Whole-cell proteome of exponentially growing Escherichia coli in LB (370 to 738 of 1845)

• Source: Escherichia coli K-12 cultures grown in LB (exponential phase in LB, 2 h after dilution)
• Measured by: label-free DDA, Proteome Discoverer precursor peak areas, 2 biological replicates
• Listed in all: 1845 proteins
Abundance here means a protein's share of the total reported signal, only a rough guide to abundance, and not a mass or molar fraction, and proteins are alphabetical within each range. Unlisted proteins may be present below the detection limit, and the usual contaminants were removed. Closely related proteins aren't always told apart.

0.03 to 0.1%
• artI
• fbaB
• fdoG
• fruB
• gabD
• gcd
• hsdM
• lpoA
• lysU
• mlaD
• murC
• osmE
• pfkA
• pykA
• sdhB
• seqA
• ybhC
• ydfG
• yibN
• yqhD

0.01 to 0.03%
• acnA
• add
• ansB
• apt
• arcA
• argR
• argT
• aroB
• aroG
• aroH
• asd
• astC
• atpH
• bglA
• bglX
• cadA
• can
• cirA
• clpA
• cmk
• coaA
• corC
• cpdB
• cpoB
• cydB
• cyoB
• dacC
• dadA
• darP
• ddlA
• deoC
• dkgA
• dnaA
• dnaB
• dnaN
• dolP
• dsbC
• dut
• eco
• efeO
• efp
• elaB
• engB
• entC
• exbB
• fabZ
• fbp
• fdhE
• fdx
• fepA
• fldA
• flgE
• fliF
• fliL
• fmt
• folC
• folD
• frdA
• frmA
• fruA
• fruK
• ftsK
• ftsN
• ftsY
• fumA
• fur
• gabT
• gadB
• galF
• galM
• gcvP
• gcvT
• ghrB
• glcB
• glnB
• glnQ
• gloA
• glpB
• glpX
• gltB
• gmhA
• gmk
• gnsB
• gpsA
• gpt
• grxB
• grxC
• grxD
• gshA
• guaC
• hchA
• hdeA
• hdhA
• hemB
• hemE
• hemX
• hemY
• hisJ
• hldE
• hpt
• hrpA
• hslV
• iscA
• kdgR
• kdsB
• ldhA
• lepB
• ligA
• loiP
• lolA
• lolB
• lptE
• lpxA
• lpxD
• lrp
• luxS
• malM
• manA
• manX
• mdaB
• mdoH
• menB
• menE
• metJ
• metL
• metQ
• mfd
• mgtA
• mipA
• mlaA
• moeA
• mprA
• mrcA
• mrp
• msbA
• mscK
• msrB
• msrC
• mtlA
• mtlD
• murD
• murE
• mutS
• nadE
• nagE
• nanA
• nemA
• nfsA
• nlpD
• nrdB
• nth
• nuoB
• nuoF
• obgE
• ompW
• orn
• pal
• panB
• panC
• parC
• parE
• pcnB
• pdxB
• pepA
• pepB
• pepP
• pepQ
• pgl
• pitA
• plaP
• plsB
• pncB
• pntA
• polA
• potA
• ppc
• prc
• prfA
• proA
• prpD
• psd
• pspA
• pssA
• pstS
• pth
• purL
• purR
• purU
• putA
• pyrB
• pyrC
• rcsB
• rcsF
• rdgB
• rfbD
• rhlE
• ribC
• ribD
• ribE
• rimM
• rlmI
• rlmN
• rnpA
• rob
• rodZ
• rph
• rsmC
• rsmG
• rsmH
• rsxC
• sdaA
• secF
• secG
• selD
• serC
• slt
• sodB
• speB
• srmB
• ssb
• sseA
• sspA
• sthA
• talA
• tatA
• tdh
• tgt
• thiI
• thrA
• thrC
• thyA
• tldD
• trg
• trmA
• trmJ
• trpA
• trpS
• truD
• tsaD
• tsr
• ubiE
• ubiI
• ubiK
• udk
• udp
• ugpB
• usg
• uspF
• uvrA
• uvrD
• uxuA
• wbbI
• wecB
• wzzE
• xthA
• yaeH
• yahK
• yajC
• yajG
• ybcJ
• ybeZ
• ybiB
• ycaO
• yceD
• ycfH
• ycfP
• yciO
• ydjA
• yeaG
• yedD
• yeeZ
• yfbU
• yfeX
• yffB
• yfgM
• yfiF
• ygfZ
• yggE
• yggS
• ygiB
• ygiM
• yheS
• yhjJ
• yiaD
• yihI
• yjdM

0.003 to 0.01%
• alaA
• argG
• carA
• clpP
• cmoA
• cpxR
• cydD
• dapB
• def
• dtpA
• dxs
• eptC
• era
• exbD
• exuR
• fecB
• folA
• folE
• folX
• fumC
• glaH
• gor
• hemC
• infA
• kdgK
• lexA
• malP
• manZ
• mog
• mrcB
• mrdA
• nagB
• nuoA
• pepT
• pfkB
• ppiC
• pqiB
• pyrI
• rlmG
• rlmJ
• rluD
• rnr
• rpoZ
• rsmA
• rsuA
• slyD
• tktB
• tolQ
• trmD
• tsaC
• wecC
• yahO
• ybjP
• ycaC
• ydcL
• ydcS
• yfeY
• ygdI
• yggN
• yggX
• ygiW
• yhbY
• ytfQ